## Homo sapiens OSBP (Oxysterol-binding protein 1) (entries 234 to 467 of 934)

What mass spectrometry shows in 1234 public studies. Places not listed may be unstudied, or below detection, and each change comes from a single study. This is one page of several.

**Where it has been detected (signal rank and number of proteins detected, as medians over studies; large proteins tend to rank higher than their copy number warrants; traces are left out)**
• HaCaT cells  no. 1300 of 5800 (5 studies, 650 to 1700)
• MFM223 and MDA-MB-231 cells  no. 1500 of 6900 (1 study)
• myoblasts (Homo sapiens with Zika virus)  no. 1000 of 3300 (1 study)
• OE33 cells  no. 1200 of 4600 (2 studies, 830 to 1600)
• N/TERT keratinocytes  no. 1200 of 4700 (1 study)
• A549 cells (Homo sapiens with Influenza A virus)  no. 1500 of 7100 (4 studies, 1400 to 2900)
• tumor pericytes  no. 1300 of 5600 (1 study)
• N/TERT-1 keratinocytes  no. 1500 of 6900 (1 study)
• Mono-Mac-6 cells  no. 1400 of 6000 (1 study)
• RS4;11 cells  no. 1400 of 5800 (1 study)
• PSN1 cells  no. 1700 of 8900 (1 study)
• CHME3 cells  no. 1100 of 3800 (1 study)
• HFFF-TERT fibroblasts  no. 1500 of 6900 (2 studies)
• SW1710 cells  no. 910 of 2500 (1 study)
• H460 cells  no. 1500 of 6500 (1 study)
• foreskin fibroblasts  no. 1300 of 5100 (2 studies, 700 to 1900)
• MV4-11 cells  no. 1400 of 6300 (6 studies, 820 to 2600)
• mesenchymal stem cells  no. 1400 of 6300 (3 studies, 560 to 1500)
• 451Lu cells  no. 1200 of 4000 (1 study)
• MEG-01 cells  no. 1600 of 7300 (2 studies, 1500 to 1600)
• prostate  no. 1300 of 4700 (2 studies, 920 to 1600)
• OPM-2 cells  no. 1700 of 8100 (1 study)
• SUM159PT cells  no. 1400 of 5600 (5 studies, 980 to 2400)
• SW48 cells  no. 1100 of 3400 (1 study)
• nasal mucosa  no. 1200 of 4000 (1 study)
• HCT116 cells  no. 1400 of 5400 (32 studies, middle half 1100 to 1500)
• platelets  no. 1100 of 3300 (6 studies, 960 to 1700)
• fibroblasts  no. 1500 of 6800 (5 studies, 1300 to 2500)
• EOL-1 cells  no. 1400 of 5900 (1 study)
• A549 cells  no. 1500 of 6300 (26 studies, middle half 1300 to 1800)
• MelJuSo cells  no. 1300 of 5000 (2 studies, 1200 to 1500)
• NB4 cells  no. 1300 of 4900 (2 studies, 1200 to 1400)
• KYSE-270 cells  no. 1700 of 8300 (1 study)
• SET-2 cells  no. 1400 of 5900 (1 study)
• liver endothelial cells  no. 1700 of 8400 (1 study)
• MM6 cells  no. 1400 of 5900 (1 study)
• SCC61 cells  no. 1100 of 3300 (1 study)
• cerebral organoids  no. 1500 of 6500 (6 studies, 880 to 2500)
• kidney endothelial cells  no. 1700 of 8500 (1 study)
• SD-1 cells  no. 1400 of 5700 (1 study)
• double-positive cells  no. 1400 of 5800 (1 study)
• Huh1 cells  no. 1400 of 5900 (2 studies, 1000 to 1800)
• NCI-H1975 cells  no. 1400 of 5500 (2 studies, 1300 to 1500)
• MD55A3 cells  no. 1700 of 7700 (1 study)
• liver  no. 1300 of 4700 (20 studies, middle half 1100 to 1500)
• EA.hy926 cells  no. 1700 of 7900 (2 studies, 1600 to 1800)
• lymphoma cell lines  no. 1800 of 9100 (1 study)
• 293T cells (Homo sapiens with Severe acute respiratory syndrome coronavirus 2)  no. 1600 of 7600 (1 study)
• UPMD2 cells  no. 1100 of 3200 (1 study)
• H4 cells  no. 1400 of 5100 (1 study)
• T24 cells  no. 1400 of 5700 (3 studies, 570 to 2100)
• spleen  no. 1100 of 3200 (1 study)
• PL45 cells  no. 960 of 2500 (1 study)
• brain microvascular endothelial cells  no. 1300 of 4900 (5 studies, 1200 to 1700)
• ARPE-19 cells  no. 1600 of 6600 (2 studies, 1000 to 2100)
• DKFZ-BT40 cells  no. 1400 of 5600 (1 study)
• jejunal enterocytes  no. 1500 of 6200 (1 study)
• HFFF-TERT fibroblasts (Homo sapiens with human cytomegalovirus)  no. 1500 of 5800 (1 study)
• Ramos cells  no. 1300 of 4500 (5 studies, 860 to 2100)
• iPSC-derived myoblasts  no. 1500 of 5700 (1 study)
• A2780 cells  no. 1700 of 7300 (3 studies, 1600 to 3000)
• colon  no. 1300 of 4300 (6 studies, 1100 to 2200)
• midbrain organoids  no. 1300 of 4400 (2 studies, 1200 to 1300)
• OCI-AML2 cells  no. 1400 of 5200 (2 studies, 1100 to 1800)
• limbal epithelial stem cells  no. 1200 of 4100 (1 study)
• keratinocytes  no. 1200 of 4000 (5 studies, 1000 to 1500)
• HFFF-TERT fibroblasts (Homo sapiens with Vaccinia virus)  no. 1600 of 6900 (2 studies)
• OE19 cells  no. 1100 of 3200 (1 study)
• U2OS cells  no. 1400 of 5000 (19 studies, middle half 1100 to 1600)
• CD34+ hematopoietic stem/progenitor cells  no. 1600 of 7000 (1 study)
• BJ fibroblasts  no. 970 of 2500 (1 study)
• VM-Cub-1 cells  no. 960 of 2400 (1 study)
• cartilage chondrocytes  no. 1100 of 3100 (1 study)
• skull bone marrow  no. 1300 of 4300 (1 study)
• lung endothelial cells  no. 1800 of 8500 (1 study)
• cardiac endothelial cells  no. 1800 of 8400 (1 study)
• transplanted colon organoids  no. 1300 of 4700 (1 study)
• bladder cancer cell lines  no. 1400 of 4900 (1 study)
• NCI-H1650 cells  no. 1100 of 3300 (1 study)
• right atrium  no. 1400 of 5200 (2 studies, 1200 to 1700)
• lymphoblastoid cells  no. 1200 of 3600 (2 studies, 850 to 1500)
• THP-1 macrophages  no. 1400 of 5200 (6 studies, 1000 to 2200)
• T-REx-293 cells  no. 1700 of 7100 (2 studies, 940 to 2400)
• iPSC-derived cardioids  no. 1300 of 4600 (1 study)
• naive T cells  no. 1500 of 5400 (1 study)
• pancreatic stellate cells  no. 1300 of 4200 (1 study)
• iPSC-derived midbrain progenitor cells  no. 1600 of 6700 (1 study)
• pelvis bone marrow  no. 1500 of 5500 (1 study)
• lung adenocarcinoma cells  no. 1700 of 7100 (2 studies, 1300 to 2100)
• colon mucosa  no. 1200 of 3700 (4 studies, 1100 to 1800)
• dental pulp stem cells  no. 1300 of 4400 (1 study)
• MIA PaCa-2 cells  no. 1600 of 6100 (9 studies, middle half 1100 to 2100)
• primary hepatocytes  no. 1500 of 5400 (2 studies, 1400 to 1500)
• SK-MEL-147 cells  no. 1800 of 8000 (1 study)
• gingival fibroblasts (Homo sapiens with Human alphaherpesvirus 1)  no. 1400 of 5200 (1 study)
• aortic endothelial cells  no. 1600 of 6100 (2 studies, 1000 to 2100)
• A375 cells  no. 1600 of 6000 (13 studies, middle half 1300 to 1600)
• ML-2 cells  no. 1500 of 5800 (1 study)
• SNU-387 cells  no. 1600 of 6300 (2 studies, 1200 to 2000)
• H4 neuroglioma cells  no. 1200 of 3500 (1 study)
• glioblastoma cells  no. 1600 of 6400 (5 studies, 1400 to 3000)
• trophectoderm-like cells  no. 1900 of 8600 (1 study)
• AC16 cells  no. 1600 of 6500 (2 studies, 1600 to 1700)
• OVCAR-8 cells  no. 1600 of 6000 (3 studies, 460 to 2500)
• myoblasts  no. 1000 of 2700 (2 studies, 980 to 1100)
• induced neurons  no. 1700 of 6700 (4 studies, 1500 to 1900)
• 3D bone model  no. 1200 of 3300 (1 study)
• valve interstitial cells  no. 1800 of 7600 (1 study)
• nasal epithelium ALI culture  no. 1300 of 4300 (1 study)
• IGROV1 cells  no. 1500 of 5200 (1 study)
• HEK293T cells  no. 1500 of 5300 (45 studies, middle half 1100 to 1800)
• iPSC-derived cortical neurons  no. 1500 of 5500 (2 studies, 1000 to 2000)
• C-28/I2 cells  no. 1300 of 3800 (1 study)
• HL-60 cells  no. 1500 of 5400 (5 studies, 1100 to 2200)
• pericytes (Homo sapiens with Human immunodeficiency virus 1 with Severe acute respiratory syndrome coronavirus 2)  no. 1600 of 6500 (1 study)
• glioblastoma tumor  no. 1100 of 3100 (1 study)
• dermal lymphatic endothelial cells  no. 1400 of 4600 (1 study)
• BT40 cells  no. 1400 of 4600 (1 study)
• memory T cells  no. 1500 of 5500 (1 study)
• A1847 cells  no. 1400 of 4400 (1 study)
• KURAMOCHI cells  no. 1500 of 5100 (1 study)
• neurons  no. 1600 of 5800 (1 study)
• ERα-CALUX cells  no. 1400 of 4700 (1 study)
• UT-7 cells  no. 1600 of 5900 (1 study)
• KG-1 cells  no. 1600 of 6000 (1 study)
• white matter  no. 1500 of 5200 (2 studies, 1000 to 1900)
• pericytes (Homo sapiens with Severe acute respiratory syndrome coronavirus 2)  no. 1700 of 6500 (1 study)
• dermal fibroblasts  no. 1500 of 5300 (10 studies, middle half 1300 to 1700)
• 293T cells  no. 1500 of 5400 (2 studies, 1400 to 1600)
• nasal epithelium ALI culture (Homo sapiens with Severe acute respiratory syndrome coronavirus 2)  no. 1400 of 4300 (1 study)
• vertebra bone marrow  no. 1500 of 5400 (1 study)
• NT2-D1 cells  no. 1400 of 4800 (1 study)
• OVSAHO cells  no. 1500 of 5000 (1 study)
• NUGC-4 cells  no. 1000 of 2300 (1 study)
• H226 cells  no. 1200 of 3100 (1 study)
• blood outgrowth endothelial cells  no. 1900 of 8300 (1 study)
• C3A cells  no. 1200 of 3400 (1 study)
• breast tumor  no. 1300 of 3900 (6 studies, 920 to 2100)
• HAP1 cells  no. 1700 of 7000 (12 studies, middle half 1400 to 2200)
• telencephalic organoids  no. 1600 of 5900 (1 study)
• JSQ-3 cells  no. 1200 of 3300 (1 study)
• pluripotent stem cell-derived neurons  no. 1300 of 4100 (1 study)
• SK-BR-3 cells  no. 1600 of 5600 (3 studies, 1100 to 1900)
• SK-OV-3 cells  no. 1400 of 4400 (4 studies, 780 to 1800)
• UPMM2 cells  no. 1100 of 3000 (1 study)
• RERF-LC-KJ cells  no. 1200 of 3300 (1 study)
• iPSC-derived cardiac cells  no. 1700 of 6800 (1 study)
• ileum  no. 1200 of 3500 (1 study)
• HEK293 cells  no. 1600 of 6000 (47 studies, middle half 1200 to 2100)
• entorhinal cortex  no. 1500 of 4800 (1 study)
• iPSC-derived neurons  no. 1700 of 6800 (6 studies, 1300 to 2800)
• peripheral blood leukocytes  no. 1300 of 4100 (1 study)
• NCI-H2030 cells  no. 1600 of 5600 (2 studies, 1500 to 1700)
• OMM2.5 cells  no. 1200 of 3400 (1 study)
• U251 cells  no. 1600 of 5400 (3 studies, 1500 to 3200)
• myotubes  no. 1200 of 3500 (2 studies, 1200 to 1300)
• colorectal adenoma  no. 1500 of 5200 (2 studies, 1300 to 1800)
• liver sinusoidal endothelial cells  no. 1800 of 6800 (1 study)
• HPDE cells  no. 1100 of 2500 (1 study)
• BJ-5ta cells  no. 1700 of 6400 (1 study)
• PL-21 cells  no. 1600 of 5700 (1 study)
• AML cells  no. 1600 of 5800 (4 studies, 800 to 1700)
• liver metastasis  no. 1800 of 7000 (1 study)
• urothelial tumor cells  no. 1300 of 3700 (1 study)
• ovarian carcinoma  no. 1400 of 4400 (1 study)
• HK-2 cells (Homo sapiens with Severe acute respiratory syndrome coronavirus 2)  no. 1400 of 4300 (1 study)
• embryonic stem cells  no. 1800 of 7200 (5 studies, 1100 to 2300)
• breast  no. 1600 of 5900 (3 studies, 1200 to 2600)
• OCI-AML3 cells  no. 1400 of 4300 (3 studies, 970 to 2200)
• lung microvascular endothelial cells  no. 1500 of 4600 (1 study)
• blood platelets  no. 1200 of 3200 (3 studies, 380 to 1400)
• SK-N-SH cells (Homo sapiens with Severe acute respiratory syndrome coronavirus 2)  no. 1500 of 4600 (1 study)
• MDA-MB-231 cells  no. 1500 of 4700 (34 studies, middle half 1200 to 1700)
• kidney  no. 1400 of 3900 (5 studies, 1200 to 1900)
• cerebral cortex  no. 1600 of 5500 (5 studies, 1400 to 1900)
• cholangiocytes  no. 1900 of 7500 (1 study)
• SKM-1 cells  no. 1700 of 6000 (1 study)
• SUIT-2.028 cells  no. 910 of 1700 (1 study)
• UM-UC-3 cells  no. 1600 of 5200 (1 study)
• brain endothelial cells  no. 2000 of 8500 (1 study)
• pancreatic cancer cells  no. 1700 of 6300 (3 studies, 1200 to 2400)
• THP-1 cells  no. 1500 of 4800 (17 studies, middle half 1300 to 1900)
• skin organoid epidermis  no. 1800 of 7100 (1 study)
• HEK293A cells  no. 1400 of 4400 (1 study)
• RPMI-8226 cells  no. 1700 of 6200 (2 studies, 1500 to 2000)
• BLM cells  no. 1900 of 7700 (1 study)
• CA1 region of hippocampus  no. 1600 of 5300 (1 study)
• SH-SY5Y cells  no. 1900 of 7300 (14 studies, middle half 1700 to 2200)
• SEM cells  no. 2000 of 8100 (1 study)
• left atrium  no. 1600 of 5300 (1 study)
• RCC4 cells  no. 1800 of 6300 (1 study)
• THP-1 cells (Homo sapiens with Semliki Forest virus)  no. 1600 of 4900 (1 study)
• aortic smooth muscle cells  no. 1600 of 5300 (1 study)
• RT-112 cells  no. 1100 of 2600 (1 study)
• SIG-M5 cells  no. 1700 of 5800 (1 study)
• iPSC-derived astrocytes  no. 1800 of 6800 (4 studies, 1200 to 2600)
• oral squamous cell carcinoma  no. 1500 of 4600 (1 study)
• PLB-985 cells  no. 1700 of 5900 (1 study)
• LP-1 cells  no. 2000 of 8100 (1 study)
• air-liquid interface bronchial epithelial cultures (Homo sapiens with Rhinovirus C)  no. 980 of 1900 (1 study)
• MKN45 cells  no. 1100 of 2400 (1 study)
• induced hepatocytes  no. 1700 of 5900 (1 study)
• B cells  no. 1200 of 2900 (3 studies, 1100 to 1200)
• tear fluid  no. 1200 of 2700 (6 studies, 620 to 1600)
• hESC-derived organoids  no. 1900 of 7200 (1 study)
• 92-1 cells  no. 1200 of 2900 (1 study)
• SU.86.86 cells  no. 2000 of 7900 (1 study)
• cytotrophoblast progenitor cells  no. 1200 of 2900 (1 study)
• mature monocyte-derived dendritic cells (Homo sapiens with human herpesvirus 2)  no. 1400 of 3800 (1 study)
• induced pluripotent stem cells  no. 2000 of 7500 (16 studies, middle half 1400 to 2300)
• LPS141 cells  no. 1800 of 6600 (1 study)
• epidermis of skin equivalent  no. 1400 of 3700 (1 study)
• 1411H cells  no. 1000 of 2100 (1 study)
• MKN cells  no. 1100 of 2200 (1 study)
• DAOY cells  no. 1800 of 5900 (2 studies, 1600 to 1900)
• H292 cells  no. 940 of 1700 (1 study)
• NCH82 cells  no. 1200 of 2600 (1 study)
• HMC3 cells  no. 2100 of 8100 (2 studies, 1200 to 3000)
• pancreatic β-like cell spheroids  no. 1100 of 2400 (1 study)
• neural stem cells  no. 2100 of 8400 (2 studies, 1600 to 2600)
• podocytes  no. 1200 of 2700 (2 studies, 1100 to 1200)
• HUVEC  no. 1900 of 6500 (5 studies, 1100 to 2200)
• DKFZ-BT66 cells  no. 1700 of 5700 (1 study)
• HepG2 cells  no. 1800 of 5800 (21 studies, middle half 1400 to 2200)
• exocrine pancreas parenchyma  no. 1100 of 2500 (1 study)
• sperm  no. 1600 of 4500 (6 studies, 460 to 2400)
• monocyte-derived mature dendritic cells (Homo sapiens with Human alphaherpesvirus 1)  no. 1400 of 3900 (1 study)
• Panc-1 cells  no. 1800 of 6200 (6 studies, 1300 to 2700)
• cerebellum  no. 1400 of 3700 (5 studies, 1200 to 2400)
• HFE cells  no. 950 of 1700 (1 study)
• hepatocytes  no. 1400 of 3500 (7 studies, 1100 to 1800)
• A549-ACE2 cells  no. 1800 of 5700 (3 studies, 1100 to 2000)
• articular chondrocytes  no. 2000 of 7200 (1 study)
• epithelial cells  no. 1200 of 2900 (1 study)